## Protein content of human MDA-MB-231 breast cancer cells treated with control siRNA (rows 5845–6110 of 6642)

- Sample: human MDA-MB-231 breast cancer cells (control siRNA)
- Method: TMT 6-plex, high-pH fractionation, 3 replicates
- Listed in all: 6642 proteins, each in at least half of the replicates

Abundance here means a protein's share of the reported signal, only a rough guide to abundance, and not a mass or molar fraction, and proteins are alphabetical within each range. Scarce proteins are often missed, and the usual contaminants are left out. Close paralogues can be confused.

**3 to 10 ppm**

| gene name | accession | name |
| --- | --- | --- |
| ABHD5 | Q8WTS1 | 1-acylglycerol-3-phosphate O-acyltransferase ABHD5 |
| ACTR6 | Q9GZN1 | Actin-related protein 6 |
| AGFG2 | O95081 | Arf-GAP domain and FG repeat-containing protein 2 |
| ALDOC | P09972 | Fructose-bisphosphate aldolase C |
| ANKRD44 | Q8N8A2 | Serine/threonine-protein phosphatase 6 regulatory ankyrin repeat subunit B |
| APBA3 | O96018 | Amyloid-beta A4 precursor protein-binding family A member 3 |
| APBB1 | J3KPL8 | Amyloid beta A4 precursor protein-binding family B member 1 |
| APBB1IP | Q7Z5R6 | Amyloid beta A4 precursor protein-binding family B member 1-interacting protein |
| APPBP2 | Q92624 | Amyloid protein-binding protein 2 |
| APTX | Q7Z2E3 | Aprataxin |
| ARG1 | P05089 | Arginase-1 |
| ARHGAP21 | Q5T5U3 | Rho GTPase-activating protein 21 |
| ARHGAP22 | Q7Z5H3 | Rho GTPase-activating protein 22 |
| ASXL1 | Q8IXJ9 | Polycomb group protein ASXL1 |
| ATN1 | P54259 | Atrophin-1 |
| AVEN | Q9NQS1 | Cell death regulator Aven |
| AZI2 | Q9H6S1 | 5-azacytidine-induced protein 2 |
| B4GAT1 | O43505 | Beta-1,4-glucuronyltransferase 1 |
| BAG1 | J3QTA2 | BAG family molecular chaperone regulator 1 |
| BPGM | P07738 | Bisphosphoglycerate mutase |
| BPTF | Q12830 | Nucleosome-remodeling factor subunit BPTF |
| BRD7 | Q9NPI1 | Bromodomain-containing protein 7 |
| BRMS1 | G5E9I4 | Breast cancer metastasis suppressor 1, isoform CRA_c |
| BTN3A1 | O00481 | Butyrophilin subfamily 3 member A1 |
| C15orf39 | Q6ZRI6 | Uncharacterized protein C15orf39 |
| C3orf38 | Q5JPI3 | Uncharacterized protein C3orf38 |
| C4A | P0C0L4 | Complement C4-A |
| C6orf47 | O95873 | Uncharacterized protein C6orf47 |
| C9orf40 | Q8IXQ3 | Uncharacterized protein C9orf40 |
| CAMK1D | Q8IU85 | Calcium/calmodulin-dependent protein kinase type 1D |
| CAMK4 | Q16566 | Calcium/calmodulin-dependent protein kinase type IV |
| CAPN15 | O75808 | Calpain-15 |
| CARD11 | Q9BXL7 | Caspase recruitment domain-containing protein 11 |
| CBLL1 | Q75N03 | E3 ubiquitin-protein ligase Hakai |
| CCDC102A | Q96A19 | Coiled-coil domain-containing protein 102A |
| CDKN2C | P42773 | Cyclin-dependent kinase 4 inhibitor C |
| CELF2 | E9PC62 | CUGBP Elav-like family member 2 |
| CEMIP | Q8WUJ3 | Cell migration-inducing and hyaluronan-binding protein |
| CENPH | Q9H3R5 | Centromere protein H |
| CENPS | Q8N2Z9 | Centromere protein S |
| CENPX | A8MT69 | Centromere protein X |
| CEP192 | Q8TEP8 | Centrosomal protein of 192 kDa |
| CEP350 | Q5VT06 | Centrosome-associated protein 350 |
| CHST12 | Q9NRB3 | Carbohydrate sulfotransferase 12 |
| CLCN4 | P51793 | H(+)/Cl(-) exchange transporter 4 |
| CNTLN | Q9NXG0 | Centlein |
| CNTRL | Q7Z7A1 | Centriolin |
| COPRS | Q9NQ92 | Coordinator of PRMT5 and differentiation stimulator |
| CST1 | P01037 | Cystatin-SN |
| CT83 | Q5H943 | Kita-kyushu lung cancer antigen 1 |
| CTBS | Q01459 | Di-N-acetylchitobiase |
| CTC1 | Q2NKJ3 | CST complex subunit CTC1 |
| CTDNEP1 | O95476 | CTD nuclear envelope phosphatase 1 |
| CTSH | P09668 | Pro-cathepsin H |
| CYTH3 | O43739 | Cytohesin-3 |
| DCP2 | Q8IU60 | m7GpppN-mRNA hydrolase |
| DCUN1D4 | Q92564 | DCN1-like protein 4 |
| DGKH | Q86XP1 | Diacylglycerol kinase eta |
| DGKZ | Q13574 | Diacylglycerol kinase zeta |
| DIP2C | Q9Y2E4 | Disco-interacting protein 2 homolog C |
| DNAJC30 | Q96LL9 | DnaJ homolog subfamily C member 30, mitochondrial |
| DPCD | Q9BVM2 | Protein DPCD |
| DYM | Q7RTS9 | Dymeclin |
| DYNC2I1 | Q8WVS4 | Cytoplasmic dynein 2 intermediate chain 1 |
| E2F5 | Q15329 | Transcription factor E2F5 |
| EHF | Q9NZC4 | ETS homologous factor |
| EIF5A2 | Q9GZV4 | Eukaryotic translation initiation factor 5A-2 |
| ENOSF1 | Q7L5Y1 | Mitochondrial enolase superfamily member 1 |
| EPB41L5 | Q9HCM4 | Band 4.1-like protein 5 |
| ERN1 | O75460 | Serine/threonine-protein kinase/endoribonuclease IRE1 |
| EVPL | K7EKI0 | Envoplakin |
| EXTL3 | O43909 | Exostosin-like 3 |
| F11R | Q9Y624 | Junctional adhesion molecule A |
| FASTKD1 | Q53R41 | FAST kinase domain-containing protein 1, mitochondrial |
| FERMT1 | Q9BQL6 | Fermitin family homolog 1 |
| FIGNL1 | Q6PIW4 | Fidgetin-like protein 1 |
| FKRP | Q9H9S5 | Ribitol 5-phosphate transferase FKRP |
| FSAF1 | Q8NDD1 | 40S small subunit processome assembly factor 1 |
| GALT | P07902 | Galactose-1-phosphate uridylyltransferase |
| GANC | Q8TET4 | Neutral alpha-glucosidase C |
| GBP4 | Q96PP9 | Guanylate-binding protein 4 |
| GCNT2 | Q8N0V5 | N-acetyllactosaminide beta-1,6-N-acetylglucosaminyl-transferase |
| GCOM1 | H8Y6P7 | GRINL1A combined protein 15 |
| GEMIN8 | Q9NWZ8 | Gem-associated protein 8 |
| GLIPR1 | P48060 | Glioma pathogenesis-related protein 1 |
| GON4L | Q3T8J9 | GON-4-like protein |
| GSKIP | Q9P0R6 | GSK3B-interacting protein |
| GTF2A2 | P52657 | Transcription initiation factor IIA subunit 2 |
| GULP1 | Q9UBP9 | PTB domain-containing engulfment adapter protein 1 |
| H2AC4 | P04908 | Histone H2A type 1-B/E |
| HAUS5 | O94927 | HAUS augmin-like complex subunit 5 |
| HDAC4 | P56524 | Histone deacetylase 4 |
| HEG1 | Q9ULI3 | Protein HEG homolog 1 |
| HEMK2 | Q9Y5N5 | Methyltransferase HEMK2 |
| HIRIP3 | Q9BW71 | HIRA-interacting protein 3 |
| HLA-DPB1 | P04440 | HLA class II histocompatibility antigen, DP beta 1 chain |
| HSPG2 | P98160 | Basement membrane-specific heparan sulfate proteoglycan core protein |
| ICAM2 | P13598 | Intercellular adhesion molecule 2 |
| IFT22 | Q9H7X7 | Intraflagellar transport protein 22 homolog |
| INO80E | Q8NBZ0 | INO80 complex subunit E |
| INTS15 | Q96N11 | Integrator complex subunit 15 |
| ITPR2 | Q14571 | Inositol 1,4,5-trisphosphate-gated calcium channel ITPR2 |
| KCT2 | Q8NC54 | Keratinocyte-associated transmembrane protein 2 |
| KCTD10 | Q9H3F6 | BTB/POZ domain-containing adapter for CUL3-mediated RhoA degradation protein 3 |
| KDM4B | F5GX28 | Lysine-specific demethylase 4B |
| KIFAP3 | Q92845 | Kinesin-associated protein 3 |
| KLHL18 | O94889 | Kelch-like protein 18 |
| KLHL7 | Q8IXQ5 | Kelch-like protein 7 |
| LAMC2 | Q13753 | Laminin subunit gamma-2 |
| LAMTOR2 | Q9Y2Q5 | Ragulator complex protein LAMTOR2 |
| LATS1 | O95835 | Serine/threonine-protein kinase LATS1 |
| LIMS2 | Q7Z4I7 | LIM and senescent cell antigen-like-containing domain protein 2 |
| LRP8 | Q14114 | Low-density lipoprotein receptor-related protein 8 |
| LRRC42 | Q9Y546 | Leucine-rich repeat-containing protein 42 |
| MAGI1 | Q96QZ7 | Membrane-associated guanylate kinase, WW and PDZ domain-containing protein 1 |
| MANBAL | Q9NQG1 | Protein MANBAL |
| MAP3K3 | Q99759 | Mitogen-activated protein kinase kinase kinase 3 |
| MAPK6 | Q16659 | Mitogen-activated protein kinase 6 |
| MARCHF7 | Q9H992 | E3 ubiquitin-protein ligase MARCHF7 |
| MARK3 | J3KNR0 | MAP/microtubule affinity-regulating kinase 3 |
| MCRS1 | Q96EZ8 | Microspherule protein 1 |
| MED19 | A0JLT2 | Mediator of RNA polymerase II transcription subunit 19 |
| MED22 | Q15528 | Mediator of RNA polymerase II transcription subunit 22 |
| MGAT2 | Q10469 | Alpha-1,6-mannosyl-glycoprotein 2-beta-N-acetylglucosaminyltransferase |
| MGRN1 | K7EPJ5 | E3 ubiquitin-protein ligase MGRN1 |
| MLST8 | Q9BVC4 | Target of rapamycin complex subunit LST8 |
| MLYCD | O95822 | Malonyl-CoA decarboxylase, mitochondrial |
| MMADHC | F8WEC0 | Methylmalonic aciduria and homocystinuria type D protein, mitochondrial |
| MON1A | Q86VX9 | Vacuolar fusion protein MON1 homolog A |
| MRPL33 | O75394 | Large ribosomal subunit protein bL33m |
| MSL1 | Q68DK7 | Male-specific lethal 1 homolog |
| MTBP | Q96DY7 | Mdm2-binding protein |
| MTSS2 | Q765P7 | Protein MTSS 2 |
| MYH14 | Q7Z406 | Myosin-14 |
| NAAA | Q02083 | N-acylethanolamine-hydrolyzing acid amidase |
| NARS2 | Q96I59 | Asparaginyl-tRNA synthetase |
| NEFH | P12036 | Neurofilament heavy polypeptide |
| NEXN | Q0ZGT2 | Nexilin |
| NFIB | Q5VW26 | Nuclear factor 1 |
| NHEJ1 | Q9H9Q4 | Non-homologous end-joining factor 1 |
| NLRX1 | Q86UT6 | NLR family member X1 |
| NQO1 | P15559 | NAD(P)H dehydrogenase [quinone] 1 |
| NRF1 | Q16656 | Nuclear respiratory factor 1 |
| NSMAF | Q92636 | Protein FAN |
| OBI1 | Q5W0B1 | ORC ubiquitin ligase 1 |
| OMA1 | Q96E52 | Metalloendopeptidase OMA1, mitochondrial |
| ORC1 | Q13415 | Origin recognition complex subunit 1 |
| PARP9 | Q8IXQ6 | Protein mono-ADP-ribosyltransferase PARP9 |
| PEX10 | O60683 | Peroxisome biogenesis factor 10 |
| PHF10 | Q8WUB8 | PHD finger protein 10 |
| PHF19 | A0A087X169 | PHD finger protein 19 |
| PHYH | O14832 | Phytanoyl-CoA dioxygenase, peroxisomal |
| PIAS2 | O75928 | E3 SUMO-protein ligase PIAS2 |
| PIGB | F5H1S1 | GPI mannosyltransferase 3 |
| PIP4P2 | Q8N4L2 | Type 2 phosphatidylinositol 4,5-bisphosphate 4-phosphatase |
| PITPNM1 | O00562 | Membrane-associated phosphatidylinositol transfer protein 1 |
| PLCB4 | Q15147 | 1-phosphatidylinositol 4,5-bisphosphate phosphodiesterase beta-4 |
| PLEKHF1 | Q96S99 | Pleckstrin homology domain-containing family F member 1 |
| POC5 | Q8NA72 | Centrosomal protein POC5 |
| POGLUT2 | Q6UW63 | Protein O-glucosyltransferase 2 |
| POLE2 | P56282 | DNA polymerase epsilon subunit 2 |
| POLR3D | P05423 | DNA-directed RNA polymerase III subunit RPC4 |
| POLR3G | A0A087WTV7 | DNA-directed RNA polymerase III subunit RPC7 |
| POMT1 | Q9Y6A1 | Protein O-mannosyl-transferase 1 |
| PPP1R35 | Q8TAP8 | Protein phosphatase 1 regulatory subunit 35 |
| PRKD3 | O94806 | Serine/threonine-protein kinase D3 |
| PRTFDC1 | Q9NRG1 | Phosphoribosyltransferase domain-containing protein 1 |
| PTPRM | P28827 | Receptor-type tyrosine-protein phosphatase mu |
| PUM2 | Q8TB72 | Pumilio homolog 2 |
| PUS3 | Q9BZE2 | tRNA pseudouridine(38/39) synthase |
| PXMP2 | Q9NR77 | Peroxisomal membrane protein 2 |
| RAB28 | P51157 | Ras-related protein Rab-28 |
| RAB38 | P57729 | Ras-related protein Rab-38 |
| RABAC1 | Q9UI14 | Prenylated Rab acceptor protein 1 |
| RASSF7 | Q02833 | Ras association domain-containing protein 7 |
| RECQL4 | O94761 | ATP-dependent DNA helicase Q4 |
| REL | Q04864 | Proto-oncogene c-Rel |
| RETREG2 | Q8NC44 | Reticulophagy regulator 2 |
| RFWD3 | Q6PCD5 | E3 ubiquitin-protein ligase RFWD3 |
| RGP1 | Q92546 | RAB6A-GEF complex partner protein 2 |
| RGPD1 | F8VYC4 | RANBP2-like and GRIP domain-containing protein 1 |
| RHOB | P62745 | Rho-related GTP-binding protein RhoB |
| RIN2 | Q8WYP3 | Ras and Rab interactor 2 |
| RIN3 | Q8TB24 | Ras and Rab interactor 3 |
| RIT1 | Q92963 | GTP-binding protein Rit1 |
| RNF10 | Q8N5U6 | E3 ubiquitin-protein ligase RNF10 |
| RNF170 | Q96K19 | E3 ubiquitin-protein ligase RNF170 |
| RNF34 | H7BYJ1 | E3 ubiquitin-protein ligase RNF34 |
| RPP14 | O95059 | Ribonuclease P protein subunit p14 |
| RPS6KB2 | Q9UBS0 | Ribosomal protein S6 kinase beta-2 |
| SAMD1 | Q6SPF0 | Sterile alpha motif domain-containing protein 1 |
| SAYSD1 | Q9NPB0 | SAYSvFN domain-containing protein 1 |
| SCYL3 | Q8IZE3 | Protein-associating with the carboxyl-terminal domain of ezrin |
| SEC22A | Q96IW7 | Vesicle-trafficking protein SEC22a |
| SEC61A2 | Q9H9S3 | Protein transport protein Sec61 subunit alpha isoform 2 |
| SECISBP2 | Q96T21 | Selenocysteine insertion sequence-binding protein 2 |
| SECISBP2L | Q93073 | Selenocysteine insertion sequence-binding protein 2-like |
| SELENOK | Q9Y6D0 | Selenoprotein K |
| SELT | A0A087WVA1 | Selenoprotein T |
| SEMA4C | Q9C0C4 | Semaphorin-4C |
| SETD2 | Q9BYW2 | Histone-lysine N-methyltransferase SETD2 |
| SH2B3 | Q9UQQ2 | SH2B adapter protein 3 |
| SHROOM1 | Q2M3G4 | Protein Shroom1 |
| SIK3 | H0Y4E8 | Serine/threonine-protein kinase SIK3 |
| SIPA1L1 | O43166 | Signal-induced proliferation-associated 1-like protein 1 |
| SKIC2 | Q15477 | Superkiller complex protein 2 |
| SLC15A4 | Q8N697 | Solute carrier family 15 member 4 |
| SLC7A6 | Q92536 | Y+L amino acid transporter 2 |
| SLFN13 | Q68D06 | Schlafen family member 13 |
| SMAD1 | Q15797 | Mothers against decapentaplegic homolog 1 |
| SMARCAL1 | Q9NZC9 | SWI/SNF-related matrix-associated actin-dependent regulator of chromatin subfamily A-like protein 1 |
| SMIM13 | P0DJ93 | Small integral membrane protein 13 |
| SMYD4 | Q8IYR2 | Protein-lysine N-methyltransferase SMYD4 |
| SNX15 | Q9NRS6 | Sorting nexin-15 |
| SNX16 | P57768 | Sorting nexin-16 |
| SNX32 | Q86XE0 | Sorting nexin-32 |
| SPNS1 | H3BMF4 | Protein spinster homolog 1 |
| SPRED1 | Q7Z699 | Sprouty-related, EVH1 domain-containing protein 1 |
| SPRY2 | O43597 | Protein sprouty homolog 2 |
| SRGAP1 | Q7Z6B7 | SLIT-ROBO Rho GTPase-activating protein 1 |
| STK25 | O00506 | Serine/threonine-protein kinase 25 |
| STYX | Q8WUJ0 | Serine/threonine/tyrosine-interacting protein |
| SURF2 | Q15527 | Surfeit locus protein 2 |
| SUV39H1 | O43463 | Histone-lysine N-methyltransferase SUV39H1 |
| SYNPO | Q8N3V7 | Synaptopodin |
| TAB2 | Q9NYJ8 | TGF-beta-activated kinase 1 and MAP3K7-binding protein 2 |
| TACC2 | O95359 | Transforming acidic coiled-coil-containing protein 2 |
| TAF3 | Q5VWG9 | Transcription initiation factor TFIID subunit 3 |
| TAF5L | O75529 | TAF5-like RNA polymerase II p300/CBP-associated factor-associated factor 65 kDa subunit 5L |
| TBC1D7 | Q9P0N9 | TBC1 domain family member 7 |
| TCHP | Q9BT92 | Trichoplein keratin filament-binding protein |
| TEAD1 | H0YE88 | Transcriptional enhancer factor TEF-1 |
| TGFBR2 | P37173 | TGF-beta receptor type-2 |
| TMEM231 | Q9H6L2 | Transmembrane protein 231 |
| TMSB10 | P63313 | Thymosin beta-10 |
| TNRC6A | H7C269 | Trinucleotide repeat-containing gene 6A protein |
| TPBG | Q13641 | Trophoblast glycoprotein |
| TRIM44 | Q96DX7 | Tripartite motif-containing protein 44 |
| TSEN2 | Q8NCE0 | tRNA-splicing endonuclease subunit Sen2 |
| TSKU | Q8WUA8 | Tsukushi |
| TSTD1 | Q8NFU3 | Thiosulfate:glutathione sulfurtransferase |
| TTF1 | Q15361 | Transcription termination factor 1 |
| TUBB1 | Q9H4B7 | Tubulin beta-1 chain |
| TUT1 | F5H0R1 | Speckle targeted PIP5K1A-regulated poly(A) polymerase |
| UBE2F | Q969M7 | NEDD8-conjugating enzyme UBE2F |
| UBE2J2 | Q8N2K1 | Ubiquitin-conjugating enzyme E2 J2 |
| UBE3B | Q7Z3V4 | Ubiquitin-protein ligase E3B |
| UNC93B1 | Q9H1C4 | Protein unc-93 homolog B1 |
| UNKL | E9PDK2 | Putative E3 ubiquitin-protein ligase UNKL |
| USP22 | Q9UPT9 | Ubiquitin carboxyl-terminal hydrolase 22 |
| USP3 | Q9Y6I4 | Ubiquitin carboxyl-terminal hydrolase 3 |
| VIMP | E9PN30 | Selenoprotein S |
| VPS26C | O14972 | Vacuolar protein sorting-associated protein 26C |
| WASHC3 | Q9Y3C0 | WASH complex subunit 3 |
| WDR24 | Q96S15 | GATOR2 complex protein WDR24 |
| WDR73 | Q6P4I2 | Integrator complex assembly factor WDR73 |
| XPC | Q01831 | DNA repair protein complementing XP-C cells |
| YIPF6 | Q96EC8 | Protein YIPF6 |
| ZC3H12C | Q9C0D7 | Probable ribonuclease ZC3H12C |
| ZCCHC24 | Q8N2G6 | Zinc finger CCHC domain-containing protein 24 |
| ZCCHC9 | Q8N567 | Zinc finger CCHC domain-containing protein 9 |
| ZDHHC20 | Q5W0Z9 | Palmitoyltransferase ZDHHC20 |
| ZFAND5 | O76080 | AN1-type zinc finger protein 5 |
| ZNF384 | Q8TF68 | Zinc finger protein 384 |
| ZNF511 | Q8NB15 | Zinc finger protein 511 |
| ZNF611 | Q8N823 | Zinc finger protein 611 |